## Bordetella pertussis BP1058 (Membrane protein)

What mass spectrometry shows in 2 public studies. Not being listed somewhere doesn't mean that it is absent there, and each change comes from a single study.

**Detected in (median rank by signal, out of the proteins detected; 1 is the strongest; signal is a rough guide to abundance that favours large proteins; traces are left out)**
  cultured cells  rank 710 of 2300 (1 study)

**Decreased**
  hfq deletion vs wild type, both in iron-depleted medium, in Bordetella pertussis Tohama I cultured in Steiner-Scholte medium: quantified only in WT iron-depleted (n=4)
  iron-depleted vs iron-replete medium, hfq mutant, in Bordetella pertussis Tohama I cultured in Steiner-Scholte medium: quantified only in hfq mutant iron-replete (n=4)